**Small molecules identified in mouse vagina by untargeted LC-MS/MS**

Adult female mice received one intraperitoneal injection of ampicillin, vancomycin or saline and were dissected one or six days later, and samples from all of these conditions are pooled here. Vaginal tissue was homogenised, extracted in methanol and analysed by reverse-phase liquid chromatography with positive-mode tandem mass spectrometry. Compounds were named by matching their fragment spectra to reference libraries.

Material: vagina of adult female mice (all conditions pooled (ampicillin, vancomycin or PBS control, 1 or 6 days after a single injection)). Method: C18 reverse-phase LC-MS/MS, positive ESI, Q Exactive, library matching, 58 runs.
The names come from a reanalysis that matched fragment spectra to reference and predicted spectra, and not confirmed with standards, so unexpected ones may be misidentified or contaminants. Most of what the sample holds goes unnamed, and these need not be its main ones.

  Pantothenic acid: identified in 57 of 58 runs
  Glycerophosphocholine: identified in 55 of 58 runs
  Ergothioneine: identified in 51 of 58 runs
  N6-Succinyladenosine: identified in 46 of 58 runs
  Glutamic acid: identified in 41 of 58 runs
  Phosphocholine: identified in 34 of 58 runs
  Spermidine: identified in 33 of 58 runs
  Uric acid: identified in 33 of 58 runs
  Spermine: identified in 29 of 58 runs
  Adenosine: identified in 24 of 58 runs
  Taurine: identified in 24 of 58 runs
  S-Adenosylmethionine: identified in 23 of 58 runs
  Histidine: identified in 21 of 58 runs
  Arginine: identified in 8 of 58 runs
  Methionine: identified in 8 of 58 runs
  Riboflavin: identified in 7 of 58 runs
  Uracil: identified in 7 of 58 runs
  CAR 2:0: identified in 6 of 58 runs
  Cysteinylglycine: identified in 5 of 58 runs
  Anserine: identified in 4 of 58 runs

Ergothioneine, a diet-derived antioxidant taken up by a dedicated transporter, was identified in most vaginal samples. Uric acid and polyamines were also common. The 58 samples come from only 30 mice, so many mice contributed more than one sample.